**Cycloheximide versus vehicle in mouse 3T3 fibroblasts [1-159 of 638]**

Mouse 3T3 fibroblasts were treated with cycloheximide or with the DMSO vehicle, and whole-cell proteomes were compared by label-free mass spectrometry. Cycloheximide binds the large ribosomal subunit and blocks translation elongation. The study lowered global protein synthesis this way to ask how protein degradation and dilution by cell division adapt.

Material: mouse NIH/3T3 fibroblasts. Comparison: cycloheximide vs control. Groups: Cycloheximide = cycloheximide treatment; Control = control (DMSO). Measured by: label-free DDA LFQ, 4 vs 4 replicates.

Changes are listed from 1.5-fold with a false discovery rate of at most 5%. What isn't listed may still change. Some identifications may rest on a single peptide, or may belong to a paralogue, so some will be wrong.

Of 3335 proteins tested, 267 were higher and 371 lower in “Cycloheximide” than in “Control”.

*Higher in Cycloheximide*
Perilipin-2 (Plin2) [P43883]: 11×, 4/4 agree; Palladin (Palld) [Q9ET54]: 6.6×, 4/4 agree; Eukaryotic initiation factor 4A-II (Eif4a2) [P10630]: 4.6×, 4/4 agree; Phospholipid hydroperoxide glutathione peroxidase GPX4 (Gpx4) [O70325]: 4.5×, 4/4 agree; Four and a half LIM domains protein 2 (Fhl2) [O70433]: 3.9×, 4/4 agree; Histone H1.0 (H1-0) [P10922]: 3.8×, 4/4 agree; Uridine-cytidine kinase 2 (Uck2) [Q99PM9]: 3.7×, 4/4 agree; PDZ and LIM domain protein 7 (Pdlim7) [Q3TJD7]: 3.4×, 4/4 agree; Selenoprotein F (Selenof) [Q9ERR7]: 3.2×, 4/4 agree; Poliovirus receptor (Pvr) [Q8K094]: 3×, 4/4 agree; Golgin subfamily A member 7 (Golga7/GOLGA7B) [Q91W53]: 2.9×, 2/2 agree; Large ribosomal subunit protein eL32 (Rpl32/Rpl32-ps) [P62911]: 2.8×, 4/4 agree; Fibronectin (Fn1) [P11276]: 2.7×, 4/4 agree.
Threonine--tRNA ligase, mitochondrial (Tars2) [Q3UQ84]: 2.6×, 4/4 agree; Ribosomal protein eL22-like 1 (Rpl22l1) [Q9D7S7]: 2.6×, 4/4 agree; Coiled-coil domain-containing protein 86 (Ccdc86) [Q9JJ89]: 2.5×, 4/4 agree; Stromal interaction molecule 1 (Stim1) [P70302]: 2.4×, 4/4 agree; Pleckstrin homology-like domain family A member 3 (Phlda3) [Q9WV95]: 2.3×, 4/4 agree; Ferritin light chain 1 (Ftl1) [P29391]: 2.3×, 4/4 agree; Protein C-mannosyl-transferase DPY19L1 (Dpy19l1) [A6X919]: 2.3×, 4/4 agree; ADP-ribosylation factor-related protein 1 (Arfrp1) [Q8BXL7]: 2.3×, 4/4 agree; Zinc transporter SLC39A7 (Slc39a7) [Q31125]: 2.3×, 4/4 agree; Caveolae-associated protein 2 (Cavin2) [Q63918]: 2.3×, 4/4 agree; Inhibitor of nuclear factor kappa-B kinase subunit alpha (Chuk) [Q60680]: 2.3×, 2/2 agree; Mixed lineage kinase domain-like protein (Mlkl) [Q9D2Y4]: 2.3×, 4/4 agree; Nucleolar complex protein 3 homolog (Noc3l) [Q8VI84]: 2.3×, 4/4 agree.
Thioredoxin reductase 1, cytoplasmic (Txnrd1) [Q9JMH6]: 2.2×, 4/4 agree; Mitochondrial import inner membrane translocase subunit TIM14 (Dnajc19) [Q9CQV7]: 2.2×, 4/4 agree; Calcium load-activated calcium channel (Tmco1) [Q921L3]: 2.2×, 4/4 agree; Ribosome biogenesis protein NOP53 (Nop53) [Q8BK35]: 2.2×, 4/4 agree; SH3 domain-binding protein 1 (Sh3bp1) [P55194]: 2.2×, 4/4 agree; Protein disulfide-isomerase A5 (Pdia5) [Q921X9]: 2.2×, 4/4 agree; Zinc finger protein-like 1 (Zfpl1) [Q9DB43]: 2.2×, 3/3 agree; Methionine aminopeptidase 2 (Metap2) [O08663]: 2.2×, 4/4 agree; Ras-related protein R-Ras (Rras) [P10833]: 2.2×, 4/4 agree; Fascin (Fscn1) [Q61553]: 2.2×, 4/4 agree; Endothelial differentiation-related factor 1 (Edf1) [Q9JMG1]: 2.1×, 4/4 agree; Prostaglandin G/H synthase 2 (Ptgs2) [Q05769]: 2.1×, 4/4 agree; Signal peptide peptidase (Hm13) [Q9D8V0]: 2.1×, 4/4 agree.
Apoptosis-enhancing nuclease (Aen) [Q9CZI9]: 2.1×, 4/4 agree; Thioredoxin reductase 3 (Txnrd3) [Q99MD6]: 2.1×, 2/2 agree; Calponin-2 (Cnn2) [Q08093]: 2.1×, 4/4 agree; Stalled ribosome sensor GCN1 (Gcn1) [E9PVA8]: 2.1×, 4/4 agree; NADH dehydrogenase [ubiquinone] 1 beta subcomplex subunit 8, mitochondrial (Ndufb8) [Q9D6J5]: 2.1×, 2/2 agree; Large ribosomal subunit protein eL15 (Rpl15) [Q9CZM2]: 2.1×, 4/4 agree; O-phosphoseryl-tRNA(Sec) selenium transferase (Sepsecs) [Q6P6M7]: 2×, 2/2 agree; Large ribosomal subunit protein uL24 (Rpl26) [P61255]: 2×, 4/4 agree; Small ribosomal subunit protein uS9 (Rps16) [P14131]: 2×, 4/4 agree; Regulator of microtubule dynamics protein 3 (Rmdn3) [Q3UJU9]: 2×, 2/2 agree; Protein argonaute-2 (Ago2/Ago1/Ago3/…) [Q8CJG0]: 2×, 4/4 agree; GTP-binding protein 4 (Gtpbp4) [Q99ME9]: 2×, 4/4 agree; Cytochrome c oxidase subunit 6C (Cox6c) [Q9CPQ1]: 2×, 3/3 agree.
Zinc phosphodiesterase ELAC protein 2 (Elac2) [Q80Y81]: 2×, 4/4 agree; Carnitine O-palmitoyltransferase 1, liver isoform (Cpt1a) [P97742]: 2×, 4/4 agree; CTP synthase 1 (Ctps1) [P70698]: 2×, 4/4 agree; NADH dehydrogenase [ubiquinone] iron-sulfur protein 2, mitochondrial (Ndufs2) [Q91WD5]: 2×, 4/4 agree; Large ribosomal subunit protein eL34 (Rpl34) [Q9D1R9]: 2×, 4/4 agree; Serine/threonine-protein kinase RIO3 (Riok3) [Q9DBU3]: 2×, 2/2 agree; Transmembrane protein 65 (Tmem65) [Q4VAE3]: 1.9×, 4/4 agree; RRP12-like protein (Rrp12) [Q6P5B0]: 1.9×, 4/4 agree; Unconventional myosin-Ic (Myo1c) [Q9WTI7]: 1.9×, 4/4 agree; Uncharacterized protein C1orf198 homolog (Q8C3W1): 1.9×, 4/4 agree; Nucleolar GTP-binding protein 2 (Gnl2) [Q99LH1]: 1.9×, 4/4 agree; Tripartite motif-containing protein 16 (Trim16) [Q99PP9]: 1.9×, 4/4 agree.

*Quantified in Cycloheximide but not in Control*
Transgelin (Tagln) [P37804]: 4/4 replicates; ATP synthase F(0) complex subunit k, mitochondrial (Atp5mk) [Q78IK2]: 4/4 replicates; Myosin regulatory light polypeptide 9 (Myl9) [Q9CQ19]: 4/4 replicates; Multiple coagulation factor deficiency protein 2 homolog (Mcfd2) [Q8K5B2]: 4/4 replicates; Thrombospondin-4 (Thbs4) [Q9Z1T2]: 4/4 replicates; CCN family member 2 (Ccn2) [P29268]: 4/4 replicates; Very-long-chain (3R)-3-hydroxyacyl-CoA dehydratase 3 (Hacd3) [Q8K2C9]: 4/4 replicates; Insulin-like growth factor-binding protein 2 (Igfbp2) [P47877]: 4/4 replicates; Leucine-rich repeat-containing protein 58 (Lrrc58) [Q3UGP9]: 4/4 replicates; Ubiquitin carboxyl-terminal hydrolase 36 (Usp36) [B1AQJ2]: 4/4 replicates; Dol-P-Man:Man(5)GlcNAc(2)-PP-Dol alpha-1,3-mannosyltransferase (Alg3) [Q8K2A8]: 4/4 replicates.

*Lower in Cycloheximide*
Hydroxymethylglutaryl-CoA synthase, cytoplasmic (Hmgcs1/Hmgcs2) [Q8JZK9]: 16×, 4/4 agree; Fibroblast growth factor receptor 1 (Fgfr1/Fgfr3) [P16092]: 12×, 3/3 agree; Fatty acid CoA ligase Acsl3 (Acsl3) [Q9CZW4]: 8.7×, 3/3 agree; Proline-, glutamic acid- and leucine-rich protein 1 (Pelp1) [Q9DBD5]: 6.8×, 4/4 agree; Huntingtin-interacting protein 1-related protein (Hip1r) [Q9JKY5]: 6.5×, 4/4 agree; Protein arginine methyltransferase NDUFAF7, mitochondrial (Ndufaf7) [Q9CWG8]: 6.4×, 4/4 agree; Proliferation marker protein Ki-67 (Mki67) [E9PVX6]: 5.5×, 4/4 agree; Protein HEXIM1 (Hexim1) [Q8R409]: 5.3×, 3/3 agree; CD81 antigen (Cd81) [P35762]: 4.9×, 4/4 agree; Tensin-1 (Tns1) [E9Q0S6]: 4.4×, 3/3 agree; Methylmalonyl-CoA mutase, mitochondrial (Mmut) [P16332]: 4.4×, 4/4 agree; Predicted gene 15091 (Gm15091) [B1AZM2]: 4.3×, 4/4 agree; Isopentenyl-diphosphate Delta-isomerase 1 (Idi1) [P58044]: 4.2×, 4/4 agree; CD9 antigen (Cd9) [P40240]: 4.1×, 2/2 agree; WASH complex subunit 2 (Washc2) [Q6PGL7]: 4×, 4/4 agree; Sterol-4-alpha-carboxylate 3-dehydrogenase, decarboxylating (Nsdhl) [Q9R1J0]: 4×, 4/4 agree; SEC14-like protein 1 (Sec14l1) [A8Y5H7]: 4×, 2/2 agree; Uncharacterized protein C1orf50 homolog (Q5EBG8): 3.9×, 2/2 agree; High mobility group protein 20A (Hmg20a) [Q9DC33]: 3.9×, 3/3 agree; Jupiter microtubule associated homolog 1 (Jpt1) [P97825]: 3.9×, 4/4 agree; Fatty acyl-CoA reductase 1 (Far1) [Q922J9]: 3.9×, 4/4 agree; Ornithine aminotransferase, mitochondrial (Oat) [P29758]: 3.9×, 4/4 agree.
IQ motif and SEC7 domain-containing protein 1 (Iqsec1/Iqsec2) [Q8R0S2]: 3.8×, 2/2 agree; Integrin alpha-6 (Itga6) [Q61739]: 3.8×, 4/4 agree; Ubiquitin-like protein NEDD8 (Nedd8) [P29595]: 3.7×, 4/4 agree; Dynein light chain roadblock-type 1 (Dynlrb1) [P62627]: 3.7×, 2/2 agree; Cytoplasmic aconitate hydratase (Aco1) [P28271]: 3.6×, 4/4 agree; Catalase (Cat) [P24270]: 3.6×, 4/4 agree; DNA replication complex GINS protein SLD5 (Gins4) [Q99LZ3]: 3.6×, 4/4 agree; Protein misato homolog 1 (Msto1) [Q2YDW2]: 3.6×, 4/4 agree; ATP-dependent zinc metalloprotease YME1L1 (Yme1l1) [O88967]: 3.5×, 4/4 agree; Cytosolic Fe-S cluster assembly factor NUBP2 (Nubp2) [Q9R061]: 3.4×, 3/3 agree; Lanosterol 14-alpha demethylase (Cyp51a1) [Q8K0C4]: 3.4×, 4/4 agree; Coiled-coil domain-containing protein 6 (Ccdc6/Gramd2b) [D3YZP9]: 3.4×, 4/4 agree; Guanine nucleotide-binding protein G(o) subunit alpha (Gnao1) [P18872]: 3.4×, 3/3 agree; Prolyl 3-hydroxylase 3 (P3h3) [Q8CG70]: 3.3×, 4/4 agree; Deoxyuridine 5'-triphosphate nucleotidohydrolase (Dut) [Q9CQ43]: 3.3×, 4/4 agree; Protein S100-A1 (S100a1) [P56565]: 3.2×, 2/2 agree; Delta(24)-sterol reductase (Dhcr24) [Q8VCH6]: 3.2×, 3/3 agree; Centrosomal protein of 55 kDa (Cep55) [Q8BT07]: 3.2×, 3/3 agree; Collagen alpha-1(III) chain (Col3a1) [P08121]: 3.2×, 4/4 agree; Kinesin-like protein KIF15 (Kif15) [Q6P9L6]: 3.1×, 2/2 agree; Collagen alpha-2(VI) chain (Col6a2) [Q02788]: 3×, 4/4 agree; Pirin (Pir) [Q9D711]: 2.9×, 3/3 agree.
Microtubule-associated protein 1A (Map1a) [Q9QYR6]: 2.9×, 4/4 agree; Swi5-dependent recombination DNA repair protein 1 homolog (Sfr1) [Q8BP27]: 2.9×, 4/4 agree; Protein NDRG1 (Ndrg1) [Q62433]: 2.9×, 4/4 agree; PEST proteolytic signal-containing nuclear protein (Pcnp) [Q6P8I4]: 2.9×, 4/4 agree; Coiled-coil domain-containing protein 124 (Ccdc124) [Q9D8X2]: 2.8×, 2/2 agree; Acireductone dioxygenase (Adi1) [Q99JT9]: 2.8×, 3/3 agree; Stathmin (Stmn1/Stmn4) [P54227]: 2.8×, 4/4 agree; Tubulin-specific chaperone A (Tbca) [P48428]: 2.8×, 4/4 agree; Solute carrier family 2, facilitated glucose transporter member 1 (Slc2a1) [P17809]: 2.8×, 4/4 agree; Mineralization regulator ANKH (Ankh) [Q9JHZ2]: 2.7×, 2/2 agree; Prolyl 4-hydroxylase subunit alpha-2 (P4ha2) [Q60716]: 2.7×, 4/4 agree; 1-phosphatidylinositol 4,5-bisphosphate phosphodiesterase delta-1 (Plcd1) [Q8R3B1]: 2.7×, 4/4 agree; A-kinase anchor protein 9 (Akap9) [Q70FJ1]: 2.7×, 3/3 agree; Farnesyl pyrophosphate synthase (Fdps) [Q920E5]: 2.7×, 4/4 agree; Calcium-regulated heat stable protein 1 (Carhsp1) [Q9CR86]: 2.6×, 3/3 agree; Programmed cell death protein 5 (Pdcd5) [P56812]: 2.6×, 3/3 agree; Procollagen-lysine,2-oxoglutarate 5-dioxygenase 1 (Plod1) [Q9R0E2]: 2.6×, 4/4 agree; Procathepsin L (Ctsl) [P06797]: 2.6×, 4/4 agree; Growth arrest-specific protein 7 (Gas7) [Q60780]: 2.6×, 4/4 agree; Probable cytosolic iron-sulfur protein assembly protein CIAO1 (Ciao1) [Q99KN2]: 2.6×, 4/4 agree; Replication factor C subunit 1 (Rfc1) [P35601]: 2.5×, 2/2 agree.

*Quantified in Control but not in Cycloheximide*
Platelet-derived growth factor receptor beta (Pdgfrb) [P05622]: 4/4 replicates; Growth factor receptor-bound protein 14 (Grb14) [Q9JLM9]: 4/4 replicates; Parathymosin (Ptms) [Q9D0J8]: 4/4 replicates; Histone H2A.V (H2az2/H2az1) [Q3THW5]: 4/4 replicates; Programmed cell death protein 4 (Pdcd4) [Q61823]: 4/4 replicates; Bifunctional methylenetetrahydrofolate dehydrogenase/cyclohydrolase, mitochondrial (Mthfd2) [P18155]: 4/4 replicates; Melanoma-associated antigen D1 (Maged2) [Q9ER67]: 4/4 replicates; Alanyl-tRNA editing protein Aarsd1 (Aarsd1) [Q3THG9]: 4/4 replicates; Dystroglycan 1 (Dag1) [Q62165]: 4/4 replicates; Interferon-induced transmembrane protein 2 (Ifitm2) [Q99J93]: 4/4 replicates; Citron Rho-interacting kinase (Cit) [P49025]: 4/4 replicates; Nucleoporin Nup43 (Nup43) [P59235]: 4/4 replicates; Transforming acidic coiled-coil-containing protein 2 (Tacc2) [Q9JJG0]: 4/4 replicates; G-rich sequence factor 1 (Grsf1) [Q8C5Q4]: 4/4 replicates; Scm polycomb group protein like 2 (Scml2) [B1AVB4]: 4/4 replicates; Low-density lipoprotein receptor (Ldlr) [P35951]: 4/4 replicates; 45 kDa calcium-binding protein (Sdf4) [Q61112]: 4/4 replicates; Glucosamine-6-phosphate deaminase 2 (Gnpda2) [Q9CRC9]: 4/4 replicates; Insulin-like growth factor-binding protein 6 (Igfbp6) [P47880]: 4/4 replicates.

Several enzymes of sterol synthesis fall, including HMG-CoA synthase 1 (16.4x), isopentenyl-diphosphate isomerase (4.2x) and NSDHL (4.0x), along with Acsl3, Ki-67 and HEXIM1. These are proteins with fast turnover that drop when new synthesis slows. Because the data are normalised, stable proteins such as ribosomal subunits can look relatively raised even if their amounts are unchanged.